## HSPA4L (Heat shock 70 kDa protein 4L), Macaca mulatta

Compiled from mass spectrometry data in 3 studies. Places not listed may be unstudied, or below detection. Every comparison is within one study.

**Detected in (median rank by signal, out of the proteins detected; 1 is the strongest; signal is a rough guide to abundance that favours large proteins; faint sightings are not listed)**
- hippocampus — no. 370 of 5800 (1 study)
- seminal plasma — no. 200 of 1600 (1 study)
- hypothalamus — no. 450 of 6100 (1 study)
- supramarginal gyrus — no. 620 of 6200 (1 study)
- superior temporal gyrus — no. 720 of 6000 (1 study)
- aortic arch — no. 700 of 4800 (1 study)
- cecum — no. 810 of 6500 (1 study)
- thymus — no. 970 of 6800 (1 study)
- adrenal gland — no. 1000 of 7100 (1 study)
- carotid artery — no. 880 of 4500 (1 study)
- ovary — no. 880 of 4400 (1 study)
- duodenum — no. 1000 of 5900 (1 study)
- ileocecum — no. 1100 of 5300 (1 study)
- fallopian tube — no. 1200 of 6400 (1 study)
- lung — no. 1200 of 6200 (1 study)
- kidney — no. 1200 of 5900 (1 study)
- dorsolateral prefrontal cortex — no. 540 of 1100 (1 study)
- primary visual cortex — no. 640 of 1200 (1 study)
- skin of back — no. 1500 of 5300 (1 study)
- entorhinal cortex — no. 890 of 1300 (1 study)
- uterus — no. 2500 of 4800 (1 study)
- stomach — no. 3900 of 6600 (1 study)